OsJ_18721 Uncharacterized protein in Oryza sativa [B9FPV2]

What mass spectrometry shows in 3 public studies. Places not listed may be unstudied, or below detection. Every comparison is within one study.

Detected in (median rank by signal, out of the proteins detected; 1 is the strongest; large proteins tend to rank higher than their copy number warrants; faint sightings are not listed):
- cultured cells | #460 of 1900 (1 study)
- leaf | #6700 of 10000 (1 study)

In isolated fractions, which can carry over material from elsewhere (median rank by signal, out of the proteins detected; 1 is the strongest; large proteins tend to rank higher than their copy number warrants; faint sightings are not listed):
- mature grain, starch granules | #190 of 1200 (1 study)